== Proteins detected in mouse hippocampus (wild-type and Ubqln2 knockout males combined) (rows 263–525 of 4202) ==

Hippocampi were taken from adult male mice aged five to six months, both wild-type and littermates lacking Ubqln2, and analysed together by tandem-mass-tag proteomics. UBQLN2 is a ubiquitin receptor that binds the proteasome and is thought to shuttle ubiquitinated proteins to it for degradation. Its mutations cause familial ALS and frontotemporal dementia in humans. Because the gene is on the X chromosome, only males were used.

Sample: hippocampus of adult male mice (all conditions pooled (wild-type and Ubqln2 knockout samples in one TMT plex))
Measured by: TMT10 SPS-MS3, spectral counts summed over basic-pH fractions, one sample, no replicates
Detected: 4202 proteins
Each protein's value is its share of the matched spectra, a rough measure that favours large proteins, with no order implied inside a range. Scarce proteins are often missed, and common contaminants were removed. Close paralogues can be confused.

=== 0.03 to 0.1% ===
symbol	accession	protein
Aak1	Q3UHJ0	AP2-associated protein kinase 1
Aars1	Q8BGQ7	Alanine--tRNA ligase, cytoplasmic
Ablim1	Q8K4G5	Actin-binding LIM protein 1
Aco1	P28271	Cytoplasmic aconitate hydratase
Actn1	Q7TPR4	Alpha-actinin-1
Actn2	Q9JI91	Alpha-actinin-2
Actr3	Q99JY9	Actin-related protein 3
Adcy9	P51830	Adenylate cyclase type 9
Afdn	Q9QZQ1	Afadin
Agap2	Q3UHD9	Arf-GAP with GTPase, ANK repeat and PH domain-containing protein 2
Agrn	A2ASQ1	Agrin
Akap12	Q9WTQ5	A-kinase anchor protein 12
Akap5	D3YVF0	A-kinase anchor protein 5
Akap9	Q70FJ1	A-kinase anchor protein 9
Akr1b1	P45376	Aldo-keto reductase family 1 member B1
Aldh1l1	Q8R0Y6	Cytosolic 10-formyltetrahydrofolate dehydrogenase
Aldh5a1	Q8BWF0	Succinate-semialdehyde dehydrogenase, mitochondrial
Ank1	Q02357	Ankyrin-1
Anxa7	Q07076	Annexin A7
Ap3b2	Q9JME5	AP-3 complex subunit beta-2
Ap3d1	O54774	AP-3 complex subunit delta-1
Apc	Q61315	Adenomatous polyposis coli protein
Arfgef1	G3X9K3	Brefeldin A-inhibited guanine nucleotide-exchange protein 1
Arfgef3	Q3UGY8	Brefeldin A-inhibited guanine nucleotide-exchange protein 3
Arhgap21	Q6DFV3	Rho GTPase-activating protein 21
Arhgap32	Q811P8	Rho GTPase-activating protein 32
Arhgap5	P97393	Rho GTPase-activating protein 5
Arhgef11	Q68FM7	Rho guanine nucleotide exchange factor 11
Atp2b3	Q0VF55	Calcium-transporting ATPase
Atp5po	Q9DB20	ATP synthase peripheral stalk subunit OSCP, mitochondrial
Atp6v1c1	Q9Z1G3	V-type proton ATPase subunit C 1
Atp6v1h	Q8BVE3	V-type proton ATPase subunit H
Bcr	Q6PAJ1	Breakpoint cluster region protein
Birc6	O88738	Dual E2 ubiquitin-conjugating enzyme/E3 ubiquitin-protein ligase BIRC6
Bltp1	A2AAE1	Bridge-like lipid transfer protein family member 1
Bltp3b	A2RSJ4	Bridge-like lipid transfer protein family member 3B
Brsk1	Q5RJI5	Serine/threonine-protein kinase BRSK1
Ca2	P00920	Carbonic anhydrase 2
Cacna1a	P97445	Voltage-dependent P/Q-type calcium channel subunit alpha-1A
Cad	B2RQC6	Multifunctional protein CAD
Camsap2	Q8C1B1	Calmodulin-regulated spectrin-associated protein 2
Cap1	P40124	Adenylyl cyclase-associated protein 1
Capn2	O08529	Calpain-2 catalytic subunit
Capza2	P47754	F-actin-capping protein subunit alpha-2
Cbr1	P48758	Carbonyl reductase [NADPH] 1
Ccdc88a	Q5SNZ0	Girdin
Cct2	P80314	T-complex protein 1 subunit beta
Cct4	P80315	T-complex protein 1 subunit delta
Cct7	P80313	T-complex protein 1 subunit eta
Cct8	P42932	T-complex protein 1 subunit theta
Ckap5	A2AGT5	Cytoskeleton-associated protein 5
Clasp1	Q80TV8	CLIP-associating protein 1
Clip2	Q9Z0H8	CAP-Gly domain-containing linker protein 2
Cntnap1	O54991	Contactin-associated protein 1
Copb2	O55029	Coatomer subunit beta'
Cops4	O88544	COP9 signalosome complex subunit 4
Coro1a	O89053	Coronin-1A
Coro1c	Q9WUM4	Coronin-1C
Cox4i1	P19783	Cytochrome c oxidase subunit 4 isoform 1, mitochondrial
Cpne6	Q9Z140	Copine-6
Cttnbp2	B9EJA2	Cortactin-binding protein 2
Cul3	Q9JLV5	Cullin-3
Cul5	Q9D5V5	Cullin-5
Cycs	P62897	Cytochrome c, somatic
Daam1	Q8BPM0	Disheveled-associated activator of morphogenesis 1
Ddb1	Q3U1J4	DNA damage-binding protein 1
Ddx17	Q501J6	Probable ATP-dependent RNA helicase DDX17
Dgkg	Q91WG7	Diacylglycerol kinase gamma
Dip2c	E9PWR4	Disco interacting protein 2 homolog C
Dld	O08749	Dihydrolipoyl dehydrogenase, mitochondrial
Dlgap3	Q6PFD5	Disks large-associated protein 3
Dlgap4	B1AZP2	Disks large-associated protein 4
Dmd	P11531	Dystrophin
Dnajc13	D4AFX7	DnaJ heat shock protein family (Hsp40) member C13
Dock3	Q8CIQ7	Dedicator of cytokinesis protein 3
Dock9	Q8BIK4	Dedicator of cytokinesis protein 9
Dpp6	Q9Z218	A-type potassium channel modulatory protein DPP6
Dpysl3	Q62188	Dihydropyrimidinase-related protein 3
Dync1li1	Q8R1Q8	Cytoplasmic dynein 1 light intermediate chain 1
Ecpas	Q6PDI5	Proteasome adapter and scaffold protein ECM29
Eef1g	Q9D8N0	Elongation factor 1-gamma
Eif3c	Q8R1B4	Eukaryotic translation initiation factor 3 subunit C
Eif4g1	Q6NZJ6	Eukaryotic translation initiation factor 4 gamma 1
Eif4g3	Q80XI3	Eukaryotic translation initiation factor 4 gamma 3
Eif5b	Q05D44	Eukaryotic translation initiation factor 5B
Epha4	Q03137	Ephrin type-A receptor 4
Erc1	Q99MI1	ELKS/Rab6-interacting/CAST family member 1
Ezr	P26040	Ezrin
Fh	P97807	Fumarate hydratase, mitochondrial
Fkbp4	P30416	Peptidyl-prolyl cis-trans isomerase FKBP4
Fry	E9Q8I9	Protein furry homolog
Gcc2	Q8CHG3	GRIP and coiled-coil domain-containing protein 2
Gcn1	E9PVA8	Stalled ribosome sensor GCN1
Gdi2	Q61598	Rab GDP dissociation inhibitor beta
Glg1	Q61543	Golgi apparatus protein 1
Glod4	Q9CPV4	Glyoxalase domain-containing protein 4
Gm45837	F7D3W5	Phosphodiesterase
Golga3	P55937	Golgin subfamily A member 3
Golga4	Q91VW5	Golgin subfamily A member 4
Got1	P05201	Aspartate aminotransferase, cytoplasmic
Gphn	Q8BUV3	Gephyrin
Gpr158	Q8C419	Metabotropic glycine receptor
Grm5	Q3UVX5	Metabotropic glutamate receptor 5
Gstm5	P48774	Glutathione S-transferase Mu 5
Hars1	Q61035	Histidine--tRNA ligase, cytoplasmic
Hdlbp	Q8VDJ3	Vigilin
Hectd1	Q69ZR2	E3 ubiquitin-protein ligase HECTD1
Herc1	E9PZP8	HECT-type E3 ubiquitin transferase
Hip1r	Q9JKY5	Huntingtin-interacting protein 1-related protein
Hnrnpl	Q8R081	Heterogeneous nuclear ribonucleoprotein L
Hnrnpm	Q9D0E1	Heterogeneous nuclear ribonucleoprotein M
Hnrnpu	Q8VEK3	Heterogeneous nuclear ribonucleoprotein U
Hnrnpul2	Q00PI9	Heterogeneous nuclear ribonucleoprotein U-like protein 2
Hsp90b1	P08113	Endoplasmin
Hspa2	P17156	Heat shock-related 70 kDa protein 2
Iars1	Q8BU30	Isoleucine--tRNA ligase, cytoplasmic
Icam5	Q60625	Intercellular adhesion molecule 5
Idh1	O88844	Isocitrate dehydrogenase [NADP] cytoplasmic
Idh3b	Q91VA7	Isocitrate dehydrogenase
Iqgap2	Q3UQ44	Ras GTPase-activating-like protein IQGAP2
Iqsec1	Q8R0S2	IQ motif and SEC7 domain-containing protein 1
Itsn1	Q9Z0R4	Intersectin-1
Kcnab2	P62482	Voltage-gated potassium channel subunit beta-2
Khsrp	Q3U0V1	Far upstream element-binding protein 2
Kif21a	Q9QXL2	Kinesin-like protein KIF21A
Kif2a	P28740	Kinesin-like protein KIF2A
Kif5c	P28738	Kinesin heavy chain isoform 5C
Klc2	O88448	Kinesin light chain 2
Kpnb1	P70168	Importin subunit beta-1
Lars1	Q8BMJ2	Leucine--tRNA ligase, cytoplasmic
Lasp1	Q61792	LIM and SH3 domain protein 1
Lmna	P48678	Prelamin-A/C
Lmnb1	P14733	Lamin-B1
Lmnb2	P21619	Lamin-B2
Lmo7	A0AAQ4VMW3	LIM domain only 7
Lrp1b	Q9JI18	Low-density lipoprotein receptor-related protein 1B
Lrpprc	Q6PB66	Leucine-rich PPR motif-containing protein, mitochondrial
Lrrc7	Q80TE7	Leucine-rich repeat-containing protein 7
Lsamp	Q8BLK3	Limbic system-associated membrane protein
Lta4h	P24527	Leukotriene A-4 hydrolase
Madd	Q80U28	MAP kinase-activating death domain protein
Magi2	Q9WVQ1	Membrane-associated guanylate kinase, WW and PDZ domain-containing protein 2
Mark2	Q05512	Serine/threonine-protein kinase MARK2
Mia3	Q8BI84	Transport and Golgi organization protein 1 homolog
Mink1	Q9JM52	Misshapen-like kinase 1
Mt3	P28184	Metallothionein-3
Mtcl3	Q6NZL0	Microtubule cross-linking factor 3
Mtor	Q9JLN9	Serine/threonine-protein kinase mTOR
Mycbp2	Q7TPH6	E3 ubiquitin-protein ligase MYCBP2
Myh14	Q6URW6	Myosin-14
Myo6	Q64331	Unconventional myosin-VI
Ncan	P55066	Neurocan core protein
Nebl	Q9DC07	LIM zinc-binding domain-containing Nebulette
Nf1	Q04690	Neurofibromin
Nnt	Q61941	NAD(P) transhydrogenase, mitochondrial
Nono	Q99K48	Non-POU domain-containing octamer-binding protein
Pak1	O88643	Serine/threonine-protein kinase PAK 1
Pakap	O54931	PALM2-AKAP2 fusion protein
Pals2	Q9JLB0	Protein PALS2
Park7	Q99LX0	Parkinson disease protein 7 homolog
Pc	Q05920	Pyruvate carboxylase, mitochondrial
Pcca	Q91ZA3	Propionyl-CoA carboxylase alpha chain, mitochondrial
Pcdh1	F7BJK1	Protocadherin 1
Pdcd6ip	Q9WU78	Programmed cell death 6-interacting protein
Pdhb	Q9D051	Pyruvate dehydrogenase E1 component subunit beta, mitochondrial
Pdia3	P27773	Protein disulfide-isomerase A3
Pebp1	P70296	Phosphatidylethanolamine-binding protein 1
Pfkl	P12382	ATP-dependent 6-phosphofructokinase, liver type
Pgm1	Q9D0F9	Phosphoglucomutase-1
Pgm2l1	Q8CAA7	Glucose 1,6-bisphosphate synthase
Phyhip	Q8K0S0	Phytanoyl-CoA hydroxylase-interacting protein
Phyhipl	Q8BGT8	Phytanoyl-CoA hydroxylase-interacting protein-like
Pitpna	P53810	Phosphatidylinositol transfer protein alpha isoform
Plxna1	P70206	Plexin-A1
Ppfia2	Q8BSS9	Liprin-alpha-2
Ppp1r12a	Q9DBR7	Protein phosphatase 1 regulatory subunit 12A
Ppp1r21	Q3TDD9	Protein phosphatase 1 regulatory subunit 21
Ppp1r9a	H3BJD6	Neurabin-1
Ppp1r9b	Q6R891	Neurabin-2
Prdx6	O08709	Peroxiredoxin-6
Prep	Q9QUR6	Prolyl endopeptidase
Prex1	Q69ZK0	Phosphatidylinositol 3,4,5-trisphosphate-dependent Rac exchanger 1 protein
Prickle2	Q80Y24	Prickle-like protein 2
Prkar2a	P12367	cAMP-dependent protein kinase type II-alpha regulatory subunit
Prrc2a	Q7TSC1	Protein PRRC2A
Prrc2c	Q3TLH4	Protein PRRC2C
Psmd1	Q3TXS7	26S proteasome non-ATPase regulatory subunit 1
Psmd2	Q8VDM4	26S proteasome non-ATPase regulatory subunit 2
Ptprs	B0V2N1	Receptor-type tyrosine-protein phosphatase S
Pygm	Q9WUB3	Glycogen phosphorylase, muscle form
Rab3c	P62823	Ras-related protein Rab-3C
Rabgap1	A2AWA9	Rab GTPase-activating protein 1
Rap1gds1	E9Q912	Rap1 GTPase-GDP dissociation stimulator 1
Rasa3	Q60790	Ras GTPase-activating protein 3
Rasal2	E9PW37	RAS protein activator like 2
Rasgrf1	P27671	Ras-specific guanine nucleotide-releasing factor 1
Rbmxl1	Q91VM5	RNA binding motif protein, X-linked-like-1
Rph3a	P47708	Rabphilin-3A
Rps27a	P62983	Ubiquitin-ribosomal protein eS31 fusion protein
Sacs	Q9JLC8	Sacsin
Sbf1	Q6ZPE2	Myotubularin-related protein 5
Scn2a	B1AWN6	Sodium channel protein type 2 subunit alpha
Sdha	Q8K2B3	Succinate dehydrogenase [ubiquinone] flavoprotein subunit, mitochondrial
Sdhb	Q9CQA3	Succinate dehydrogenase [ubiquinone] iron-sulfur subunit, mitochondrial
Sec31a	Q3UPL0	Protein transport protein Sec31A
Septin11	Q8C1B7	Septin-11
Septin3	Q9Z1S5	Neuronal-specific septin-3
Septin5	Q9Z2Q6	Septin-5
Septin9	Q80UG5	Septin-9
Sf3b2	Q3UJB0	Splicing factor 3B subunit 2
Shank3	Q4ACU6	SH3 and multiple ankyrin repeat domains protein 3
Sipa1l3	G3X9J0	Signal-induced proliferation-associated 1-like protein 3
Slc12a5	Q91V14	Solute carrier family 12 member 5
Slc25a12	Q8BH59	Electrogenic aspartate/glutamate antiporter SLC25A12, mitochondrial
Slc25a22	Q9D6M3	Mitochondrial glutamate carrier 1
Slc25a3	Q8VEM8	Solute carrier family 25 member 3
Slc3a2	P10852	Amino acid transporter heavy chain SLC3A2
Slc4a10	Q5DTL9	Sodium-driven chloride bicarbonate exchanger
Smarcc2	Q6PDG5	SWI/SNF complex subunit SMARCC2
Smchd1	Q6P5D8	Structural maintenance of chromosomes flexible hinge domain-containing protein 1
Snrnp200	Q6P4T2	U5 small nuclear ribonucleoprotein 200 kDa helicase
Sorbs2	Q3UTJ2	Sorbin and SH3 domain-containing protein 2
Specc1	Q5SXY1	Cytospin-B
Sptbn4	Q8VIE5	Spectrin beta chain
Srgap3	Q812A2	SLIT-ROBO Rho GTPase-activating protein 3
Srrm2	Q8BTI8	Serine/arginine repetitive matrix protein 2
St13	Q99L47	Hsc70-interacting protein
Strn	O55106	Striatin
Stxbp5l	Q5DQR4	Syntaxin-binding protein 5-like
Sugt1	Q9CX34	Protein SGT1 homolog
Synpo	Q8CC35	Synaptopodin
Syp	Q62277	Synaptophysin
Tagln3	Q9R1Q8	Transgelin-3
Taldo1	Q93092	Transaldolase
Tanc1	Q0VGY8	Protein TANC1
Taok1	Q5F2E8	Serine/threonine-protein kinase TAO1
Thop1	Q8C1A5	Thimet oligopeptidase
Tjp1	P39447	Tight junction protein 1
Tkt	P40142	Transketolase
Tomm70	Q9CZW5	Mitochondrial import receptor subunit TOM70
Tpp2	Q64514	Tripeptidyl-peptidase 2
Trim28	Q62318	Transcription intermediary factor 1-beta
Ugp2	Q91ZJ5	UTP--glucose-1-phosphate uridylyltransferase
Upf1	Q9EPU0	Regulator of nonsense transcripts 1
Uso1	Q9Z1Z0	General vesicular transport factor p115
Usp7	Q6A4J8	Ubiquitin carboxyl-terminal hydrolase 7
Utrn	E9Q6R7	Utrophin
Vapa	Q9WV55	Vesicle-associated membrane protein-associated protein A
Vars1	Q9Z1Q9	Valine--tRNA ligase
Vcpip1	Q8CDG3	Deubiquitinating protein VCPIP1
Vps13a	Q5H8C4	Intermembrane lipid transfer protein VPS13A
Vps13d	B1ART2	Vacuolar protein sorting 13D
Vps35	Q9EQH3	Vacuolar protein sorting-associated protein 35
Vwa8	Q8CC88	von Willebrand factor A domain-containing protein 8
Wdr1	O88342	WD repeat-containing protein 1
Wdr47	Q8CGF6	WD repeat-containing protein 47
Wdr7	Q920I9	WD repeat-containing protein 7
Wnk2	Q3UH66	Serine/threonine-protein kinase WNK2
Xpnpep1	Q6P1B1	Xaa-Pro aminopeptidase 1
Yars1	Q91WQ3	Tyrosine--tRNA ligase, cytoplasmic
Ywhab	Q9CQV8	14-3-3 protein beta/alpha
Zfr	O88532	Zinc finger RNA-binding protein
Zzef1	Q5SSH7	Zinc finger ZZ-type and EF-hand domain-containing protein 1